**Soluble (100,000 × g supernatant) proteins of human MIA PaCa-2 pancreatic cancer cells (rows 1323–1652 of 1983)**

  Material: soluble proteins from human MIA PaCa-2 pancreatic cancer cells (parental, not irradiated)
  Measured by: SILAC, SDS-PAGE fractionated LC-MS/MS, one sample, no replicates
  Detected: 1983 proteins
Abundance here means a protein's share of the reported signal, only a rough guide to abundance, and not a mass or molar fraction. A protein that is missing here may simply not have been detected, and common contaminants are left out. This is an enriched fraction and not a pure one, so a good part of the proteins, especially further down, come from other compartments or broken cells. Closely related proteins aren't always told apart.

| gene name | accession | abundance (ppm) |
| --- | --- | --- |
| TIMM8A | O60220 | 22 |
| ERH | P84090 | 22 |
| ATP6V1D | Q9Y5K8 | 22 |
| HPCAL1/HPCA/NCALD | P37235 | 22 |
| CRAT | P43155 | 22 |
| ARFIP1 | P53367 | 22 |
| SPAG7 | O75391 | 22 |
| COA4 | Q9NYJ1 | 22 |
| GMDS | O60547 | 22 |
| ASF1A | Q9Y294 | 22 |
| NDRG3 | Q9UGV2 | 22 |
| SNRPF | P62306 | 22 |
| KIF11 | P52732 | 21 |
| IFT27 | Q9BW83 | 21 |
| GMPPB | Q9Y5P6 | 21 |
| ZNG1A/ZNG1B/ZNG1E/… | Q9BRT8 | 21 |
| DCK | P27707 | 21 |
| PDLIM7 | Q9NR12 | 21 |
| TRMT1 | Q9NXH9 | 21 |
| PTGR3 | Q8N4Q0 | 21 |
| LZIC | Q8WZA0 | 21 |
| CASP3 | P42574 | 21 |
| FIS1 | Q9Y3D6 | 21 |
| NAA25 | Q14CX7 | 21 |
| PICALM | Q13492 | 21 |
| TFB2M | Q9H5Q4 | 21 |
| PABPC4 | Q13310 | 21 |
| TFRC | P02786 | 21 |
| PRKAR1B | P31321 | 21 |
| LARS2 | Q15031 | 21 |
| AKT2 | P31751 | 21 |
| BAG6 | P46379 | 21 |
| CCS | O14618 | 21 |
| OGFR | Q9NZT2 | 20 |
| HMBS | P08397 | 20 |
| ATXN2L | Q8WWM7 | 20 |
| STK26 | Q9P289 | 20 |
| AKT1S1 | Q96B36 | 20 |
| SMC2 | O95347 | 20 |
| CSTF2 | P33240 | 20 |
| TIMP1 | P01033 | 20 |
| ATPAF2 | Q8N5M1 | 20 |
| C5orf22 | Q49AR2 | 20 |
| GPT2 | Q8TD30 | 20 |
| P4HA1 | P13674 | 20 |
| EIF4G2 | P78344 | 20 |
| EIF2AK2 | P19525 | 20 |
| NDUFA2 | O43678 | 20 |
| PHPT1 | Q9NRX4 | 19 |
| STAMBP | O95630 | 19 |
| HSBP1 | O75506 | 19 |
| TIMM44 | O43615 | 19 |
| NCAPG | Q9BPX3 | 19 |
| RNASEH2A | O75792 | 19 |
| DDX39A | O00148 | 19 |
| URM1 | Q9BTM9 | 19 |
| RALA | P11233 | 19 |
| COQ9 | O75208 | 19 |
| RMDN1 | Q96DB5 | 19 |
| PSMD3 | O43242 | 19 |
| TTC9C | Q8N5M4 | 19 |
| EIPR1 | Q53HC9 | 19 |
| NT5C3A | Q9H0P0 | 19 |
| NMT1 | P30419 | 19 |
| MGMT | P16455 | 19 |
| EIF3F | O00303 | 19 |
| MAPK9/MAPK8/MAPK10 | P45984 | 19 |
| TIAL1/TIA1 | Q01085 | 19 |
| IARS1 | P41252 | 19 |
| CHURC1 | Q8WUH1 | 19 |
| MRRF | Q96E11 | 19 |
| MCRIP1 | C9JLW8 | 19 |
| U2AF2 | P26368 | 19 |
| CRTAP | O75718 | 19 |
| NOSIP | Q9Y314 | 19 |
| XPO5 | Q9HAV4 | 19 |
| ALAD | P13716 | 19 |
| UBE2E1/UBE2E2/UBE2E3 | P51965 | 19 |
| RBX1 | P62877 | 18 |
| GYG1 | P46976 | 18 |
| CAP2 | P40123 | 18 |
| PSMC6 | P62333 | 18 |
| DOHH | Q9BU89 | 18 |
| CUL1 | Q13616 | 18 |
| SNX6 | Q9UNH7 | 18 |
| UPF1 | Q92900 | 18 |
| TRAPPC6B | Q86SZ2 | 18 |
| CWF19L1 | Q69YN2 | 18 |
| S100A16 | Q96FQ6 | 18 |
| GBA1 | P04062 | 18 |
| SPC24 | Q8NBT2 | 18 |
| WDR82 | Q6UXN9 | 18 |
| COPS7B | Q9H9Q2 | 18 |
| ROCK1 | Q13464 | 18 |
| MEAK7 | Q6P9B6 | 18 |
| PPP1R12A | O14974 | 18 |
| LGALS8 | O00214 | 18 |
| SEPTIN6 | Q14141 | 18 |
| CDK2 | P24941 | 17 |
| NDUFAF7 | Q7L592 | 17 |
| CDC42 | P60953 | 17 |
| POFUT2 | Q9Y2G5 | 17 |
| OSBPL9 | Q96SU4 | 17 |
| UBE2L6 | O14933 | 17 |
| NDUFAF5 | Q5TEU4 | 17 |
| TBCC | Q15814 | 17 |
| CHRAC1 | Q9NRG0 | 17 |
| AS3MT | Q9HBK9 | 17 |
| DTD1 | Q8TEA8 | 17 |
| YRDC | Q86U90 | 17 |
| WDR5 | P61964 | 17 |
| GAPVD1 | Q14C86 | 17 |
| SF3A1 | Q15459 | 17 |
| SCPEP1 | Q9HB40 | 17 |
| TOLLIP | Q9H0E2 | 17 |
| SF3B2 | Q13435 | 17 |
| KARS1 | Q15046 | 17 |
| RNF20 | Q5VTR2 | 17 |
| SDHB | P21912 | 16 |
| ACAD8 | Q9UKU7 | 16 |
| ISCA2 | Q86U28 | 16 |
| TPD52 | P55327 | 16 |
| CIAO2B | Q9Y3D0 | 16 |
| UBAP2L | Q14157 | 16 |
| PIN4 | Q9Y237 | 16 |
| SMYD3 | Q9H7B4 | 16 |
| CIAO1 | O76071 | 16 |
| SDSL | Q96GA7 | 16 |
| VAPA | Q9P0L0 | 16 |
| ARHGAP1 | Q07960 | 16 |
| PIR | O00625 | 16 |
| PLBD1 | Q6P4A8 | 16 |
| NDUFV1 | P49821 | 16 |
| NT5DC3 | Q86UY8 | 16 |
| LACTB2 | Q53H82 | 16 |
| CCDC50 | Q8IVM0 | 16 |
| PPIC | P45877 | 16 |
| WBP2 | Q969T9 | 16 |
| UQCRC1 | P31930 | 16 |
| SYAP1 | Q96A49 | 16 |
| NUDT3 | O95989 | 16 |
| SIRT5 | Q9NXA8 | 16 |
| CAVIN2 | O95810 | 16 |
| PPP6R3 | Q5H9R7 | 15 |
| DPH2 | Q9BQC3 | 15 |
| HBS1L | Q9Y450 | 15 |
| NDUFS1 | P28331 | 15 |
| HARS2 | P49590 | 15 |
| CARS2 | Q9HA77 | 15 |
| CRYL1 | Q9Y2S2 | 15 |
| PCID2 | Q5JVF3 | 15 |
| GUK1 | Q16774 | 15 |
| HK1 | P19367 | 15 |
| DGUOK | Q16854 | 15 |
| DDI2 | Q5TDH0 | 15 |
| UBE2R2 | Q712K3 | 15 |
| DHPS | P49366 | 15 |
| PROCR | Q9UNN8 | 15 |
| LANCL2 | Q9NS86 | 15 |
| SETD7 | Q8WTS6 | 15 |
| LCMT1 | Q9UIC8 | 15 |
| PRCP | P42785 | 15 |
| MPI | P34949 | 15 |
| RELA | Q04206 | 15 |
| PPP2R5C | Q13362 | 15 |
| ACP6 | Q9NPH0 | 14 |
| MOCS2 | O96033 | 14 |
| ATG5 | Q9H1Y0 | 14 |
| KGD4 | P82909 | 14 |
| ZC3HAV1L | Q96H79 | 14 |
| AAMDC | Q9H7C9 | 14 |
| RPS2 | P15880 | 14 |
| PCBD2 | Q9H0N5 | 14 |
| RPSA | P08865 | 14 |
| YBX3 | P16989 | 14 |
| ACBD6 | Q9BR61 | 14 |
| EPS15L1 | Q9UBC2 | 14 |
| GINS1 | Q14691 | 14 |
| FERMT2 | Q96AC1 | 14 |
| OXSR1 | O95747 | 14 |
| CCDC124 | Q96CT7 | 14 |
| NDUFS6 | O75380 | 14 |
| BICD2 | Q8TD16 | 14 |
| NOL3 | O60936 | 14 |
| GATC | O43716 | 14 |
| RPL35 | P42766 | 14 |
| STAM | Q92783 | 13 |
| FMC1 | Q96HJ9 | 13 |
| UBE2S | Q16763 | 13 |
| TRAPPC5 | Q8IUR0 | 13 |
| RTF2 | Q9BY42 | 13 |
| C9orf78 | Q9NZ63 | 13 |
| CBX3 | Q13185 | 13 |
| C11orf54 | Q9H0W9 | 13 |
| CDKN2C | P42773 | 13 |
| OXLD1 | Q5BKU9 | 13 |
| HDAC6 | Q9UBN7 | 13 |
| RPS6KA3 | P51812 | 13 |
| TATDN1 | Q6P1N9 | 13 |
| CUL2 | Q13617 | 13 |
| SEC23A | Q15436 | 13 |
| ANXA5 | P08758 | 13 |
| TIMM8B | Q9Y5J9 | 13 |
| RTCA | O00442 | 13 |
| UPP1 | Q16831 | 13 |
| RABIF | P47224 | 13 |
| AP2A2 | O94973 | 13 |
| ERAP1 | Q9NZ08 | 13 |
| VAPB | O95292 | 13 |
| FDX1 | P10109 | 13 |
| SCRN3 | Q0VDG4 | 13 |
| DGKZ | Q13574 | 12 |
| RASA1 | P20936 | 12 |
| GLRX2 | Q9NS18 | 12 |
| DENND10/DENND10P1 | Q8TCE6 | 12 |
| ARG2 | P78540 | 12 |
| RTRAF | Q9Y224 | 12 |
| HGS | O14964 | 12 |
| PLCG1 | P19174 | 12 |
| CHCHD2/CHCHD2P9 | Q9Y6H1 | 12 |
| TAB1 | Q15750 | 12 |
| QRICH1 | Q2TAL8 | 12 |
| DNAJA2 | O60884 | 12 |
| RAB32 | Q13637 | 12 |
| PPP3CA/PPP3CB | Q08209 | 12 |
| LIN7C | Q9NUP9 | 12 |
| EEF1E1 | O43324 | 12 |
| DAZAP1 | Q96EP5 | 12 |
| GNB1L | Q9BYB4 | 12 |
| TSEN34 | Q9BSV6 | 12 |
| RPL38 | P63173 | 12 |
| TPX2 | Q9ULW0 | 12 |
| FLAD1 | Q8NFF5 | 12 |
| ASDURF | L0R819 | 12 |
| RPL22 | P35268 | 12 |
| PLOD1 | Q02809 | 12 |
| DCTD | P32321 | 12 |
| GTF3C4 | Q9UKN8 | 12 |
| PHF5A | Q7RTV0 | 11 |
| KDM3B | Q7LBC6 | 11 |
| CHEK2 | O96017 | 11 |
| RNF181 | Q9P0P0 | 11 |
| AGL | P35573 | 11 |
| CTNNBL1 | Q8WYA6 | 11 |
| RPA3 | P35244 | 11 |
| ERC1 | Q8IUD2 | 11 |
| OTUD6B | Q8N6M0 | 11 |
| IGBP1 | P78318 | 11 |
| NTPCR | Q9BSD7 | 11 |
| EGLN1 | Q9GZT9 | 11 |
| MGME1 | Q9BQP7 | 11 |
| MACROD1 | Q9BQ69 | 11 |
| SERF2 | P84101 | 11 |
| TARS2 | Q9BW92 | 11 |
| CLTB | P09497 | 11 |
| SF3B5 | Q9BWJ5 | 11 |
| AARS2 | Q5JTZ9 | 11 |
| NCKAP1 | Q9Y2A7 | 11 |
| HMGB3 | O15347 | 11 |
| CEP43 | O95684 | 11 |
| FOXK1 | P85037 | 11 |
| DNLZ | Q5SXM8 | 11 |
| TUBA1B/TUBA4A | P68363 | 11 |
| PGGT1B | P53609 | 11 |
| B2M | P61769 | 11 |
| FBXL18 | Q96ME1 | 11 |
| CPSF3 | Q9UKF6 | 11 |
| RAB18 | Q9NP72 | 11 |
| RPL5 | P46777 | 11 |
| FTO | Q9C0B1 | 11 |
| GCLC | P48506 | 11 |
| THNSL1 | Q8IYQ7 | 11 |
| NCK1/NCK2 | P16333 | 11 |
| HIF1AN | Q9NWT6 | 11 |
| TRMT10C | Q7L0Y3 | 10 |
| NDUFA5 | Q16718 | 10 |
| MOB4 | Q9Y3A3 | 10 |
| UQCRFS1/UQCRFS1P1 | P47985 | 10 |
| ACBD7 | Q8N6N7 | 10 |
| C2orf69 | Q8N8R5 | 10 |
| BCAP31 | P51572 | 10 |
| BDH2 | Q9BUT1 | 10 |
| NT5C | Q8TCD5 | 10 |
| GATB | O75879 | 10 |
| PDLIM4 | P50479 | 10 |
| ROCK2 | O75116 | 10 |
| NT5C3B | Q969T7 | 10 |
| OGDH | Q02218 | 10 |
| RAB21 | Q9UL25 | 10 |
| CPPED1 | Q9BRF8 | 9.9 |
| CTH | P32929 | 9.9 |
| EXOSC7 | Q15024 | 9.9 |
| RPRD1A | Q96P16 | 9.9 |
| PPP4C | P60510 | 9.9 |
| FNTB | P49356 | 9.9 |
| SERPINA3 | P01011 | 9.9 |
| EFL1 | Q7Z2Z2 | 9.9 |
| PPIE | Q9UNP9 | 9.9 |
| SNW1 | Q13573 | 9.9 |
| EDF1 | O60869 | 9.8 |
| PSIP1 | O75475 | 9.8 |
| ACBD3 | Q9H3P7 | 9.8 |
| CUL5 | Q93034 | 9.7 |
| STX12 | Q86Y82 | 9.7 |
| C1orf50 | Q9BV19 | 9.6 |
| FAM118B | Q9BPY3 | 9.6 |
| HSPA13 | P48723 | 9.5 |
| TNS3 | Q68CZ2 | 9.5 |
| FAF1 | Q9UNN5 | 9.4 |
| PSME3IP1 | Q9GZU8 | 9.4 |
| RPL11 | P62913 | 9.3 |
| GFM2 | Q969S9 | 9.3 |
| HIKESHI | Q53FT3 | 9.3 |
| PLBD2 | Q8NHP8 | 9.3 |
| TXN2 | Q99757 | 9.3 |
| PDRG1 | Q9NUG6 | 9.3 |
| PRPF39 | Q86UA1 | 9.3 |
| PKP3 | Q9Y446 | 9.3 |
| NUDT2 | P50583 | 9.2 |
| PYM1 | Q9BRP8 | 9.2 |
| ACYP2 | P14621 | 9.2 |
| PRKCZ | Q05513 | 9.2 |
| PRPF31 | Q8WWY3 | 9.2 |
| RAB23 | Q9ULC3 | 9.2 |
| MARS2 | Q96GW9 | 9.2 |
| CASP6 | P55212 | 9.1 |
| RBM3 | P98179 | 9.1 |
| DUS2 | Q9NX74 | 9.1 |
| STX7 | O15400 | 9.1 |
| ARL2BP | Q9Y2Y0 | 9 |